Protein composition of the mitotic chromosome scaffold from cultured chicken cells

Mitotic chromosomes were isolated from cultured chicken cells and processed to leave the chromosome scaffold. The scaffold is the insoluble protein framework that remains once histones and most loosely bound proteins have been extracted from condensed chromosomes. Cells were grown with heavy arginine and lysine (SILAC) for quantitative comparison.

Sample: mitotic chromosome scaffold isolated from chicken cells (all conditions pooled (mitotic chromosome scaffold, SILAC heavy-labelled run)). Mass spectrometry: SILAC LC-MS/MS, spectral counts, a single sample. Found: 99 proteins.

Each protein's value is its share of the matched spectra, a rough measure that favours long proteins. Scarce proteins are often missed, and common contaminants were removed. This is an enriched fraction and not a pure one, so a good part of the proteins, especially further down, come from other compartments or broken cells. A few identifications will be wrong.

{"rank": 1, "gene_name": "TOP2A", "protein": "DNA topoisomerase 2-alpha", "amount (ppm)": 100000}
{"rank": 2, "gene_name": "MKI67", "protein": "Marker of proliferation Ki-67", "amount (ppm)": 87000}
{"rank": 3, "gene_name": "NUMA", "protein": "Nuclear mitotic apparatus protein", "amount (ppm)": 33000}
{"rank": 4, "gene_name": "HEATR1", "protein": "HEAT repeat-containing protein 1", "amount (ppm)": 31000}
{"rank": 5, "gene_name": "PDCD11", "protein": "Protein RRP5 homolog", "amount (ppm)": 25000}
{"rank": 6, "gene_name": "NCAPD2", "protein": "Condensin complex subunit 1", "amount (ppm)": 22000}
{"rank": 7, "gene_name": "ATRX", "protein": "DNA helicase", "amount (ppm)": 20000}
{"rank": 8, "gene_name": "MACROH2A1", "protein": "Core histone macro-H2A.1", "amount (ppm)": 20000}
{"rank": 9, "gene_name": "SMC2", "protein": "Structural maintenance of chromosomes protein 2", "amount (ppm)": 20000}
{"rank": 10, "gene_name": "NPM1", "protein": "Nucleophosmin", "amount (ppm)": 19000}
{"rank": 11, "gene_name": "TOP2B", "protein": "DNA topoisomerase 2-beta", "amount (ppm)": 18000}
{"rank": 12, "gene_name": "NAT10", "protein": "RNA cytidine acetyltransferase", "amount (ppm)": 18000}
{"rank": 13, "gene_name": "NCAPH", "protein": "Condensin complex subunit 2", "amount (ppm)": 17000}
{"rank": 14, "gene_name": "PARP1", "protein": "Poly [ADP-ribose] polymerase 1", "amount (ppm)": 16000}
{"rank": 15, "gene_name": "AHCTF1", "protein": "AT-hook containing transcription factor 1", "amount (ppm)": 16000}
{"rank": 16, "gene_name": "RCJMB04_2i9", "protein": "Nucleolar protein 56", "amount (ppm)": 16000}
{"rank": 17, "gene_name": "TPX2", "protein": "TPX2, microtubule nucleation factor", "amount (ppm)": 15000}
{"rank": 18, "gene_name": "UTP4", "protein": "UTP4 small subunit processome component", "amount (ppm)": 15000}
{"rank": 19, "gene_name": "KMT2A", "protein": "Histone-lysine N-methyltransferase", "amount (ppm)": 14000}
{"rank": 20, "gene_name": "UBTF", "protein": "Nucleolar transcription factor 1", "amount (ppm)": 14000}
{"rank": 21, "gene_name": "H3-I", "protein": "Histone H3.2", "amount (ppm)": 13000}
{"rank": 22, "gene_name": "NCAPG", "protein": "Non-SMC condensin I complex subunit G", "amount (ppm)": 13000}
{"rank": 23, "gene_name": "NOL6", "protein": "Nucleolar protein 6", "amount (ppm)": 13000}
{"rank": 24, "gene_name": "FTSJ3", "protein": "pre-rRNA 2'-O-ribose RNA methyltransferase FTSJ3", "amount (ppm)": 13000}
{"rank": 25, "gene_name": "DDB1", "protein": "DNA damage-binding protein 1", "amount (ppm)": 11000}
{"rank": 26, "gene_name": "PBRM1", "protein": "Protein polybromo-1", "amount (ppm)": 11000}
{"rank": 27, "gene_name": "DDX27", "protein": "Probable ATP-dependent RNA helicase DDX27", "amount (ppm)": 11000}
{"rank": 28, "gene_name": "MPHOSPH10", "protein": "U3 small nucleolar ribonucleoprotein protein MPP10", "amount (ppm)": 11000}
{"rank": 29, "gene_name": "SSRP1", "protein": "FACT complex subunit SSRP1", "amount (ppm)": 11000}
{"rank": 30, "gene_name": "WDR43", "protein": "WD repeat domain 43", "amount (ppm)": 11000}
{"rank": 31, "gene_name": "SMARCA5", "protein": "SNF2 related chromatin remodeling ATPase 5", "amount (ppm)": 10000}
{"rank": 32, "gene_name": "HNRNPU", "protein": "Heterogeneous nuclear ribonucleoprotein U", "amount (ppm)": 9500}
{"rank": 33, "gene_name": "DNTTIP2", "protein": "Deoxynucleotidyltransferase terminal interacting protein 2", "amount (ppm)": 9500}
{"rank": 34, "gene_name": "P09244", "protein": "Tubulin beta-7 chain", "amount (ppm)": 9500}
{"rank": 35, "gene_name": "A0A8V0X2U7", "protein": "FACT complex subunit", "amount (ppm)": 8800}
{"rank": 36, "gene_name": "BAZ1B", "protein": "Tyrosine-protein kinase BAZ1B", "amount (ppm)": 8800}
{"rank": 37, "gene_name": "BAZ2A", "protein": "Bromodomain adjacent to zinc finger domain 2A", "amount (ppm)": 8800}
{"rank": 38, "gene_name": "UTP20", "protein": "UTP20 small subunit processome component", "amount (ppm)": 8200}
{"rank": 39, "gene_name": "Q6EE39", "protein": "Large ribosomal subunit protein eL19", "amount (ppm)": 8200}
{"rank": 40, "gene_name": "LIG3", "protein": "DNA ligase", "amount (ppm)": 8200}
{"rank": 41, "gene_name": "KIF4", "protein": "Chromosome-associated kinesin KIF4", "amount (ppm)": 7600}
{"rank": 42, "gene_name": "ATAD2", "protein": "ATPase family AAA domain-containing protein 2", "amount (ppm)": 7600}
{"rank": 43, "gene_name": "BMS1", "protein": "BMS1, ribosome biosis factor", "amount (ppm)": 7600}
{"rank": 44, "gene_name": "SNRNP200", "protein": "Activating signal cointegrator 1 complex subunit 3", "amount (ppm)": 7600}
{"rank": 45, "gene_name": "SGO1", "protein": "Shugoshin 1", "amount (ppm)": 6900}
{"rank": 46, "gene_name": "SMC1", "protein": "Structural maintenance of chromosomes protein", "amount (ppm)": 6300}
{"rank": 47, "gene_name": "SUZ12", "protein": "SUZ12 polycomb repressive complex 2 subunit", "amount (ppm)": 6300}
{"rank": 48, "gene_name": "USP15", "protein": "Ubiquitin carboxyl-terminal hydrolase 15", "amount (ppm)": 6300}
{"rank": 49, "gene_name": "DDX24", "protein": "ATP-dependent RNA helicase", "amount (ppm)": 6300}
{"rank": 50, "gene_name": "PRPF8", "protein": "Pre-mRNA-processing-splicing factor 8", "amount (ppm)": 6300}
{"rank": 51, "gene_name": "GNL3", "protein": "Guanine nucleotide-binding protein-like 3", "amount (ppm)": 6300}
{"rank": 52, "gene_name": "BOP1", "protein": "Ribosome biogenesis protein BOP1", "amount (ppm)": 5700}
{"rank": 53, "gene_name": "MTA2", "protein": "Metastasis associated 1 family member 2", "amount (ppm)": 5700}
{"rank": 54, "gene_name": "ZNF512", "protein": "Zinc finger protein 512", "amount (ppm)": 5700}
{"rank": 55, "gene_name": "PHIP", "protein": "PH-interacting protein", "amount (ppm)": 5700}
{"rank": 56, "gene_name": "AATF", "protein": "Protein AATF", "amount (ppm)": 5700}
{"rank": 57, "gene_name": "RCJMB04_24e3", "protein": "CCAAT/enhancer-binding protein zeta", "amount (ppm)": 5000}
{"rank": 58, "gene_name": "LOC423693", "protein": "Nucleolar RNA helicase 2", "amount (ppm)": 5000}
{"rank": 59, "gene_name": "LOC107049046", "protein": "Large ribosomal subunit protein uL22", "amount (ppm)": 5000}
{"rank": 60, "gene_name": "URB1", "protein": "URB1 ribosome biosis homolog", "amount (ppm)": 4400}
{"rank": 61, "gene_name": "TRIP12", "protein": "E3 ubiquitin-protein ligase", "amount (ppm)": 4400}
{"rank": 62, "gene_name": "SPAG5", "protein": "Sperm associated antigen 5", "amount (ppm)": 4400}
{"rank": 63, "gene_name": "RPL23A", "protein": "Large ribosomal subunit protein uL23", "amount (ppm)": 4400}
{"rank": 64, "gene_name": "NOB1", "protein": "RNA-binding protein NOB1", "amount (ppm)": 4400}
{"rank": 65, "gene_name": "HSPA8", "protein": "Heat shock cognate 71 kDa protein", "amount (ppm)": 4400}
{"rank": 66, "gene_name": "WDR75", "protein": "WD repeat domain 75", "amount (ppm)": 4400}
{"rank": 67, "gene_name": "ASPM", "protein": "Assembly factor for spindle microtubules", "amount (ppm)": 4400}
{"rank": 68, "gene_name": "CENPE", "protein": "Centromere-associated protein E", "amount (ppm)": 4400}
{"rank": 69, "gene_name": "MIS18BP1", "protein": "Mis18-binding protein 1", "amount (ppm)": 4400}
{"rank": 70, "gene_name": "HNRNPH1", "protein": "Heteroous nuclear ribonucleoprotein H1", "amount (ppm)": 3800}
{"rank": 71, "gene_name": "RAI1", "protein": "Retinoic acid induced 1", "amount (ppm)": 3800}
{"rank": 72, "gene_name": "TOP1", "protein": "DNA topoisomerase I", "amount (ppm)": 3800}
{"rank": 73, "gene_name": "MIS18A", "protein": "Protein Mis18-alpha", "amount (ppm)": 3800}
{"rank": 74, "gene_name": "CDC73", "protein": "Parafibromin", "amount (ppm)": 3200}
{"rank": 75, "gene_name": "EIF4A2", "protein": "Eukaryotic initiation factor 4A-II", "amount (ppm)": 3200}
{"rank": 76, "gene_name": "CENPI", "protein": "Centromere protein I", "amount (ppm)": 3200}
{"rank": 77, "gene_name": "SMC3", "protein": "Structural maintenance of chromosomes protein", "amount (ppm)": 3200}
{"rank": 78, "gene_name": "DDX1", "protein": "ATP-dependent RNA helicase DDX1", "amount (ppm)": 3200}
{"rank": 79, "gene_name": "CTCF", "protein": "Transcriptional repressor CTCF", "amount (ppm)": 3200}
{"rank": 80, "gene_name": "UTP14A", "protein": "UTP14A small subunit processome component", "amount (ppm)": 3200}
{"rank": 81, "gene_name": "CHD4", "protein": "Chromodomain-helicase-DNA-binding protein 4", "amount (ppm)": 3200}
{"rank": 82, "gene_name": "THRAP3", "protein": "Thyroid hormone receptor associated protein 3", "amount (ppm)": 3200}
{"rank": 83, "gene_name": "NOP58", "protein": "Nucleolar protein 58", "amount (ppm)": 2500}
{"rank": 84, "gene_name": "SMC4", "protein": "Structural maintenance of chromosomes protein", "amount (ppm)": 2500}
{"rank": 85, "gene_name": "PPP1CB", "protein": "Serine/threonine-protein phosphatase PP1-beta catalytic subunit", "amount (ppm)": 2500}
{"rank": 86, "gene_name": "SF3B1", "protein": "Splicing factor 3B subunit 1", "amount (ppm)": 2500}
{"rank": 87, "gene_name": "ZFX", "protein": "Zinc finger protein X-linked", "amount (ppm)": 2500}
{"rank": 88, "gene_name": "NOC3L", "protein": "Nucleolar complex protein 3 homolog", "amount (ppm)": 2500}
{"rank": 89, "gene_name": "BAZ1A", "protein": "Bromodomain adjacent to zinc finger domain protein 1A", "amount (ppm)": 2500}
{"rank": 90, "gene_name": "DDX3X", "protein": "RNA helicase", "amount (ppm)": 2500}
{"rank": 91, "gene_name": "KIFC1", "protein": "Kinesin-like protein", "amount (ppm)": 2500}
{"rank": 92, "gene_name": "PWP2", "protein": "PWP2 small subunit processome component", "amount (ppm)": 1900}
{"rank": 93, "gene_name": "ADNP", "protein": "Activity dependent neuroprotector homeobox", "amount (ppm)": 1900}
{"rank": 94, "gene_name": "KPNB1", "protein": "Karyopherin subunit beta 1", "amount (ppm)": 1900}
{"rank": 95, "gene_name": "RCJMB04_2g2", "protein": "RRP1B protein", "amount (ppm)": 1900}
{"rank": 96, "gene_name": "RPL7", "protein": "Large ribosomal subunit protein uL30", "amount (ppm)": 1900}
{"rank": 97, "gene_name": "SMC5", "protein": "Structural maintenance of chromosomes protein 5", "amount (ppm)": 1900}
{"rank": 98, "gene_name": "DCAF13", "protein": "DDB1- and CUL4-associated factor 13", "amount (ppm)": 1900}
{"rank": 99, "gene_name": "RPL21", "protein": "Large ribosomal subunit protein eL21", "amount (ppm)": 1900}

DNA topoisomerase II-alpha and Ki-67 lead the list; condensin subunits (NCAPD2, SMC2, NCAPH, NCAPG) and the chromokinesin KIF4 are also present. These are the classic components of the chromosome axis and periphery. Many nucleolar and ribosome-biogenesis proteins also rank high, consistent with the perichromosomal layer that Ki-67 organises; spectral counts favour large proteins, so ranks partly reflect size.